== Homo sapiens RING finger and SPRY domain-containing protein 1 (RSPRY1) ==

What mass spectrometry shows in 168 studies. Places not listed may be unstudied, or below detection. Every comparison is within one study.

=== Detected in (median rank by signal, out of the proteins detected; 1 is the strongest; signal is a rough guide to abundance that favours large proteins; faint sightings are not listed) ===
- OV231 cells  rank 1300 of 7200 (1 study)
- OVCAR-3 cells  rank 1700 of 7300 (1 study)
- PEO1 cells  rank 1700 of 6300 (1 study)
- OV81.2 cells  rank 1900 of 7200 (1 study)
- mesenchymal stem cells  rank 2600 of 6300 (1 study)
- HCT116 cells  rank 3200 of 9000 (3 studies, 2700 to 5900)
- proximal tubular epithelial cells  rank 2700 of 6400 (1 study)
- astrocytes  rank 2700 of 5600 (1 study)
- iPSC-derived neural cells  rank 3300 of 8300 (1 study)
- astrocytes (Homo sapiens with Human immunodeficiency virus 1 with Severe acute respiratory syndrome coronavirus 2)  rank 2700 of 5600 (1 study)
- astrocytes (Homo sapiens with Severe acute respiratory syndrome coronavirus 2)  rank 2700 of 5600 (1 study)
- intestinal epithelial cell monolayers  rank 2800 of 5500 (1 study)
- UPMM3 cells  rank 2200 of 3200 (1 study)
- cerebral organoids  rank 3400 of 7700 (2 studies, 1800 to 5000)
- HUVEC-CS cells  rank 3200 of 5900 (1 study)
- HAP1 cells  rank 3500 of 7000 (3 studies, 2500 to 4400)
- LM2 cells  rank 3700 of 7400 (1 study)
- cervical squamous cell carcinoma cells  rank 3400 of 6300 (1 study)
- DKFZ-BT40 cells  rank 3300 of 5600 (1 study)
- BT-20 cells  rank 3900 of 8100 (1 study)
- TIG-3 cells  rank 3600 of 6700 (1 study)
- retinal pigment epithelium  rank 3700 of 7100 (1 study)
- HepG2 cells  rank 3900 of 7400 (12 studies, middle half 3500 to 5000)
- iPSC-derived cortical neurons  rank 3100 of 4600 (1 study)
- SK-MEL-28 cells  rank 4700 of 11000 (1 study)
- MIA PaCa-2 cells  rank 3900 of 7300 (2 studies, 3200 to 4500)
- NALM-6 cells  rank 4100 of 8100 (1 study)
- ARPE-19 cells  rank 4200 of 8300 (1 study)
- NCI-H2030 cells  rank 3500 of 5600 (2 studies, 3300 to 3800)
- colorectal cancer organoids  rank 3800 of 6200 (1 study)
- MCF10A cells  rank 3900 of 6300 (1 study)
- iPSC-derived midbrain dopaminergic neurons  rank 4100 of 6800 (2 studies, 3500 to 4600)
- BE(2)-C cells  rank 4300 of 7400 (1 study)
- U251 cells  rank 4000 of 6600 (2 studies, 3100 to 5000)
- iPSC-derived neurons  rank 4500 of 8100 (3 studies, 4000 to 5000)
- iPSC-derived astrocytes  rank 4000 of 6100 (2 studies, 3200 to 4800)
- HEK293 cells  rank 4600 of 8200 (6 studies, 86 to 7200)
- U2OS cells  rank 4300 of 7200 (6 studies, 2900 to 6900)
- A673 cells  rank 4100 of 6300 (1 study)
- intestinal organoid monolayers (Homo sapiens with microbial community)  rank 4100 of 6300 (1 study)
- T-REx-293 cells  rank 4900 of 8900 (1 study)
- SW620 cells  rank 4400 of 7200 (2 studies, 4200 to 4600)
- SU.86.86 cells  rank 4600 of 7900 (1 study)
- A549 cells (Homo sapiens with Human adenovirus C serotype 5)  rank 3900 of 5600 (1 study)
- cardiac endothelial cells  rank 4800 of 8400 (1 study)
- N/TERT-1 keratinocytes  rank 4400 of 6900 (1 study)
- HFFF-TERT fibroblasts (Homo sapiens with human cytomegalovirus)  rank 4000 of 5800 (1 study)
- Hs 578T cells  rank 4000 of 5800 (1 study)
- aortic endothelial cells  rank 4900 of 8600 (1 study)
- RKO cells  rank 4500 of 7000 (1 study)
- articular chondrocytes  rank 4500 of 7200 (1 study)
- Huh7 cells (Homo sapiens with SARS coronavirus)  rank 4300 of 6500 (1 study)
- Jurkat cells  rank 4200 of 6200 (1 study)
- HUVEC  rank 4600 of 7300 (2 studies, 3900 to 5200)
- RCC4 cells  rank 4300 of 6300 (1 study)
- SW480 cells  rank 4800 of 7900 (1 study)
- Flp-In T-REx 293 cells  rank 4900 of 8300 (1 study)
- TT cells  rank 4900 of 8100 (1 study)
- lung endothelial cells  rank 5000 of 8500 (1 study)
- brain endothelial cells  rank 5000 of 8500 (1 study)
- A549 cells  rank 4900 of 8000 (6 studies, 3600 to 6400)
- MDA-MB-468 cells  rank 5100 of 8800 (2 studies, 4700 to 5600)
- blood outgrowth endothelial cells  rank 5000 of 8300 (1 study)
- LS1034 cells  rank 4900 of 7900 (1 study)
- K562 cells  rank 4900 of 7700 (3 studies, 4400 to 5300)
- renal proximal tubular epithelial cells  rank 4900 of 7500 (1 study)
- Calu-3 cells  rank 4800 of 7400 (1 study)
- KYSE-270 cells  rank 5100 of 8300 (1 study)
- iPSC-derived neuronal cells  rank 4900 of 7600 (1 study)
- renal proximal tubular epithelial cells (Homo sapiens with BK polyomavirus)  rank 4900 of 7500 (1 study)
- Huh7 cells (Homo sapiens with MERS coronavirus)  rank 4700 of 6900 (1 study)
- iPSC-derived endothelial cells  rank 4700 of 6700 (1 study)
- BT-549 cells  rank 4900 of 7500 (1 study)
- PSN1 cells  rank 5400 of 8900 (1 study)
- Merkel cell carcinoma xenograft tumor (Homo sapiens with Mus musculus)  rank 5900 of 11000 (1 study)
- CD4+ T cells  rank 5000 of 7700 (1 study)
- liver endothelial cells  rank 5300 of 8400 (1 study)
- prefrontal cortex  rank 5400 of 8500 (1 study)
- placenta barrier model  rank 5000 of 7200 (1 study)
- kidney endothelial cells  rank 5400 of 8500 (1 study)
- Caco-2 cells (Homo sapiens with Severe acute respiratory syndrome coronavirus 2)  rank 5000 of 7400 (1 study)
- Caco-2 cells  rank 5100 of 7400 (1 study)
- NCI-H1975 cells  rank 5300 of 7900 (1 study)
- embryoid bodies  rank 5800 of 9500 (1 study)
- MDA-MB-231 cells  rank 5800 of 9400 (3 studies, 4900 to 5800)
- Huh7 cells  rank 5200 of 7600 (5 studies, 4100 to 6200)
- Ewing sarcoma cells  rank 5100 of 7300 (1 study)
- HT-29 cells  rank 5200 of 7500 (1 study)
- SH-SY5Y cells  rank 5600 of 8600 (4 studies, 4500 to 6300)
- HT-1080 cells  rank 5600 of 8500 (2 studies, 5100 to 6100)
- Huh7 cells (Homo sapiens with Severe acute respiratory syndrome coronavirus 2)  rank 5200 of 7600 (1 study)
- iPSC-derived cardiomyocytes  rank 6400 of 11000 (1 study)
- A549 cells (Homo sapiens with Influenza A virus)  rank 5700 of 8800 (2 studies, 5100 to 6300)
- glioblastoma cells  rank 5700 of 8700 (2 studies, 4800 to 6500)
- A375 cells  rank 5800 of 9000 (1 study)
- kidney tubular epithelial cells  rank 5800 of 9200 (1 study)
- MEL202 R625G-DEG cells  rank 5400 of 7900 (1 study)
- HEK293T cells  rank 5600 of 8500 (3 studies, 4700 to 6900)
- lentoid bodies  rank 5700 of 8700 (1 study)
- MCF7 cells  rank 5800 of 8600 (1 study)
- medulloblastoma  rank 5700 of 8200 (1 study)
- medulloblastoma tumor  rank 5700 of 8300 (1 study)
- SW1463 cells  rank 5900 of 8600 (1 study)
- Mast97 cells  rank 6000 of 8700 (1 study)
- MAST109 cells  rank 6000 of 8700 (1 study)
- KCNR cells  rank 6000 of 8700 (1 study)
- induced pluripotent stem cells  rank 6300 of 9600 (2 studies, 5900 to 6700)
- iPSC-derived dopaminergic neurons  rank 6000 of 8800 (1 study)
- D283 Med cells  rank 6300 of 9600 (1 study)
- 1321N1 cells  rank 6900 of 11000 (1 study)
- prostate cancer cells  rank 6500 of 9600 (1 study)
- LS180 cells  rank 7000 of 11000 (1 study)

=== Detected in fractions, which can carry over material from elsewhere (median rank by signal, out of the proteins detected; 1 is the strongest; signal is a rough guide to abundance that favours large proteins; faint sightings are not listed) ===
- Jurkat cells, SMA-resistant membranes  rank 88 of 1500 (1 study)
- A549 cells, early endosomes (Homo sapiens with Influenza A virus)  rank 790 of 7400 (1 study)
- A549 cells, late endosomes (Homo sapiens with Influenza A virus)  rank 790 of 7200 (1 study)
- IMR-5 cells, plasma membrane  rank 1100 of 4500 (1 study)
- neuroblastoma xenograft, plasma membrane  rank 1100 of 4400 (1 study)
- NB-EBC1 cells, plasma membrane  rank 1200 of 5000 (1 study)
- SH-SY5Y cells, plasma membrane  rank 1200 of 4600 (1 study)
- SK-N-AS cells, plasma membrane  rank 1200 of 4400 (1 study)

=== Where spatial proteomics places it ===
- plasma membrane  Flp-In 293 cells, fibroblasts, U2OS cells, U251 cells, HEK293 cells, iNeurons, A549 cells

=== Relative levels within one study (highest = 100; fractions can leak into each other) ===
- biliary tract cancer cell lines 100, thyroid cancer cells 94, ovary cancer cell lines 71, upper aerodigestive tract cancer cell lines 69, down to haematopoietic and lymphoid cancer cell lines 34
- BT-549 cells 100, HCC1954 cells 92, HCC1187 cells 89, HCC70 cells 81, down to HCC1569 cells 50
- fractions of MDA-MB-231 cells: small extracellular vesicles 100, motile vesicles 71, large extracellular vesicles 58, blebbisomes 47

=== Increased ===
- 3D culture vs 2D adherent culture, control shGFP cells — human A673 Ewing sarcoma cells — 1.3× (n=3)
- alpha variant SARS-CoV-2 (7 days) vs not infected — human Calu-3 lung adenocarcinoma cells — 1.3× (n=3)
- development group (neonates and infants) vs children and adults — brain microvessels isolated from post-mortem human cortex — 2× (n=10)
- cortical organoids (IDMA medium) vs undifferentiated iPSCs — 10-week cortical organoids differentiated from human induced pluripotent stem cells vs human induced pluripotent stem cells (UCLiOO017-A-1 line) — quantified only in IDMA organoid (n=3)
- FBL knockdown vs scrambled control, 96 h — cultured human cells — 1.4× (n=3)
- embryoid body differentiation vs undifferentiated stem cells — embryoid bodies differentiated from human HS980 embryonic stem cells vs human HS980 embryonic stem cells — 1.5× (n=3)
- TSPAN2 overexpression vs CD63 overexpression — extracellular vesicles from human HEK-293T cells — 1.8× (n=3)
- HCMV infection (72 h) vs mock, in wild-type cells — human HFF-1 foreskin fibroblasts — 1.6× (n=4)
- HCMV infection (72 h) vs mock, in ZAP knockout cells — human HFF-1 foreskin fibroblasts — 1.6× (n=4)
- MG132 (from 2 h after infection) vs no MG132, in vaccinia virus infection at 12 h — human HFFF-TERT fibroblasts — 1.6× (n=3)
- induced hepatocytes vs iPSCs, both control — induced hepatocytes differentiated from human iPSCs in culture vs human induced pluripotent stem cells — 2× (n=5)
- Ngn2-induced neurons (18 days) vs hiPSCs — human hiPSC-derived Ngn2-induced neurons vs human hiPSCs — 2.2× (n=2)
- day 2 vs day 0 of neuronal differentiation — H9 human embryonic stem cells differentiating into induced neurons by NGN2 induction — 1.4× (n=2)
- day 4 vs day 0 of neuronal differentiation — H9 human embryonic stem cells differentiating into induced neurons by NGN2 induction — 1.5× (n=2)
- day 6 vs day 0 of neuronal differentiation — H9 human embryonic stem cells differentiating into induced neurons by NGN2 induction — 1.5× (n=2)
- day 8 vs day 0 of neuronal differentiation — H9 human embryonic stem cells differentiating into induced neurons by NGN2 induction — 1.5× (n=2); this study has 2 more such comparisons
- day 3 of neuronal differentiation vs undifferentiated iPSCs — human KOLF2.1J iPSCs differentiated into neurons in culture — 1.5× (n=5)
- day 7 of neuronal differentiation vs undifferentiated iPSCs — human KOLF2.1J iPSCs differentiated into neurons in culture — 2.3× (n=5)
- day 10 of neuronal differentiation vs undifferentiated iPSCs — human KOLF2.1J iPSCs differentiated into neurons in culture — 2.1× (n=5)
- day 14 of neuronal differentiation vs undifferentiated iPSCs — human KOLF2.1J iPSCs differentiated into neurons in culture — 2.4× (n=5); this study has 2 more such comparisons
- day 4 of differentiation vs day 0 iPSCs — human Ff-I01 iPSCs differentiated into hepatocyte-like cells in 2D culture — 1.5× (n=2)
- day 7 of differentiation vs day 0 iPSCs — human Ff-I01 iPSCs differentiated into hepatocyte-like cells in 2D culture — 2× (n=3)
- day 9 of differentiation vs day 0 iPSCs — human Ff-I01 iPSCs differentiated into hepatocyte-like cells in 2D culture — 2.4× (n=3)
- day 11 of differentiation vs day 0 iPSCs — human Ff-I01 iPSCs differentiated into hepatocyte-like cells in 2D culture — 2.3× (n=3); this study has 3 more such comparisons
- day 15 of differentiation vs day 0, wild type — human LUHMES cells differentiated towards neurons in culture — 4.3× (n=3)
- tamoxifen-resistant (TAMR) cells with 4-hydroxytamoxifen vs parental cells in normal medium — human MCF7 breast cancer cells — 1.5× (n=3)
- 500 nM brequinar (7 days) vs DMSO — human PaTu-8902 pancreatic cancer cells — 1.5× (n=3)
- 5 uM brequinar (7 days) vs DMSO — human PaTu-8902 pancreatic cancer cells — 1.5× (n=3)
- day 18 vs day 0 of neuronal induction, 2D culture — human ReNcell neural stem cells differentiated into neurons — 1.4× (n=2)
- PMA-differentiated M0 macrophages vs undifferentiated THP-1 monocytes — PMA-differentiated human THP-1 macrophages vs human THP-1 cells — 1.6× (n=3)

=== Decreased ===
- prototypic OROV BeAn infection vs mock — brain organoids derived from human induced pluripotent stem cells — 2× (n=3)
- SARS-CoV-2 infection (24 h) vs mock — human Calu-3 cells — 1.3× (n=3)
- CC-885 (1 µM, 24 h) vs DMSO — human HEK293 cells — 1.3× (n=3)
- iPSC 201B7 vs parental dermal fibroblasts — human induced pluripotent stem cells 201B7 vs human dermal fibroblasts HDF1388 in culture — 1.8× (n=3)
- JC polyomavirus infection (day 14) vs mock infection — small extracellular vesicles from the supernatant of human iPSC-derived astrocytes — 2.2× (n=4)
- JC polyomavirus infection (day 21) vs mock infection — small extracellular vesicles from the supernatant of human iPSC-derived astrocytes — 2.7× (n=4)
- day 60 vs day 5 of maturation, cTnC D65A mutant — human iPSC-derived cardiomyocytes — 3.3× (n=3)
- ATP6V1E1 knockdown vs non-targeting control — lysosomes isolated by Lyso-IP from human K562 CRISPRi cells (total lysosomal extract) — 2.1× (n=3)
- CL1-5 cell line vs CL1-0 cell line — membrane proteins from human lung adenocarcinoma cell lines — 1.8× (n=3)
- 100 nM crenolanib vs DMSO control — extracellular vesicles secreted by human MOLM-14 acute myeloid leukemia cells — 1.8× (n=3)
- 10 nM crenolanib plus 50 nM HPI-1 vs DMSO control — extracellular vesicles secreted by human MOLM-14 acute myeloid leukemia cells — 1.6× (n=3)
- 50 nM IMP1088 for 18 h vs DMSO — membrane protein fraction (Triton X-114 detergent phase) of human SHEP21N neuroblastoma cells — 1.9× (n=3)
- MVA infection with cytosine arabinoside (12 h) vs mock-infected (12 h) — PMA-differentiated human THP-1 macrophages — 1.4× (n=2)

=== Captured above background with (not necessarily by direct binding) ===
- IQGAP3 promoter region 1 DNA pull-down vs control pull-down — biotinylated DNA pull-downs from nuclear extracts of human glioblastoma stem cells — quantified only in promoter region 1 (n=2)
- IQGAP3 promoter region 2 DNA pull-down vs control pull-down — biotinylated DNA pull-downs from nuclear extracts of human glioblastoma stem cells — quantified only in promoter region 2 (n=2)
- wild-type iRhom2-3xHA pull-down vs GFP control — anti-HA immunoprecipitates from human HEK293 cells stably expressing GFP or HA-tagged mouse iRhom2 — 3.5× (n=3)
- MAGOH-Δ37 pull-down vs anti-FLAG control — anti-FLAG pull-downs from human HEK-293 cells — quantified only in MAGOH-Δ37 (n=3)
- TOMM22-FLAG pull-down vs empty vector pull-down, both after tBu-PhoX crosslinking — anti-FLAG pull-downs from mitochondria of human HEK293T cells — quantified only in TOMM22-FLAG crosslinked (n=5)
- AFG3L2-His pull-down vs cells without His-tagged bait — anti-His pull-downs from human HEK293T Flp-In T-REx cells after DSP cross-linking and digitonin lysis — 2.4× (n=4)
- AFG3L2 E408Q-His pull-down vs cells without His-tagged bait — anti-His pull-downs from human HEK293T Flp-In T-REx cells after DSP cross-linking and digitonin lysis — 2.9× (n=4)
- PRICKLE3 miniTurboID vs miniTurboID alone — streptavidin pull-downs of biotinylated proteins from human HEK293 T-REx cells expressing miniTurboID-V5 — 3.4× (n=5)

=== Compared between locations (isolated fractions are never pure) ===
- milk fat globule membrane fraction vs intact milk fat globules — washed milk fat globules from human breast milk — 3.3× higher (n=12)
- membrane/organelle fraction vs cytosol, resting cells — Homo sapiens CD4+ T cells — 3.1× higher (n=3)
- 100,000 g pellet vs 10,000 g pellet — extracellular vesicles from conditioned medium of human Jurkat cells — 2.4× higher (n=3)